Polar metabolites of non-diapause Aedes albopictus eggs, negative-ion LC-MS

Females of the Asian tiger mosquito were reared under a long day (16 h light:8 h dark), a condition under which their eggs develop without entering diapause. Eggs were snap-frozen 11 days after laying. Their small acidic and polar metabolites were profiled by reversed-phase LC-MS in negative ion mode.

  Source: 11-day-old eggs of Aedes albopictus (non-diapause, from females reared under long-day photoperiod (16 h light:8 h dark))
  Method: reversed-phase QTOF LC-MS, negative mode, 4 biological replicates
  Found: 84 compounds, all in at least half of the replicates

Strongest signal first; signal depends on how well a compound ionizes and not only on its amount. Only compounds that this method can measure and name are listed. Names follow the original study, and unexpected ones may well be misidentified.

N-Acetylaspartic acid; 2-Oxoglutaric acid; N-Acetylglutamic acid; Palmitoleic acid; trans-Aconitic acid; Glutamic acid; Isocitric acid; Oleic acid; Succinic acid; Phenylalanine; Inosine; Linoleic acid; Palmitic acid; Isoleucine; Gluconic acid; Arachidonic acid; Glutamine; Uridine.
Stearic acid; Myristoleic acid; 3-Hydroxy-3-methylglutaric acid; Tryptophan; AMP; Uric acid; Dehydroascorbic acid; Histidine; Xanthurenic acid; Salicylic acid; N-Acetylalanine; Orotic acid; Aspartic acid; Fumaric acid; Tyrosine; Pantothenic acid; Glucose 6-phosphate; Homoserine.
Xanthine; Asparagine; LPE 18:0; N-Acetylmethionine; Glucuronic acid; UMP; Myristic acid; Adipic acid; Pyruvic acid; 1-Methyluric acid; Allantoin; Guanosine; Xanthosine; Serine; Arachidic acid; N-Methylglutamic acid; 4-Pyridoxic acid; N-Acetylneuraminic acid.
Azelaic acid; 4-Hydroxybenzoic acid; Methylmaleic acid; UDP-N-acetylgalactosamine; Thymidine; Docosahexaenoic acid; 4-Methyl-2-oxopentanoic acid; Glucaric acid; Benzoic acid; Heptadecanoic acid; 3-Phosphoglyceric acid; Kynurenic acid; 4-Acetamidobutanoic acid; 3-Methyl-2-oxopentanoic acid; Lignoceric acid; Acrylic acid; Suberic acid; Behenic acid.
Lauric acid; Cystine; Cysteine sulfinic acid; Glutaric acid; Taurine; 5-Aminopentanoic acid; dUMP; Glycine; FA 20:1; N-Acetylleucine; Lysine; Hexacosanoic acid.

N-acetylaspartic acid stands well above everything else. Citric acid cycle intermediates are prominent, including 2-oxoglutarate, aconitate, isocitrate and succinate. Free fatty acids such as palmitoleic, oleic and linoleic acid are also abundant.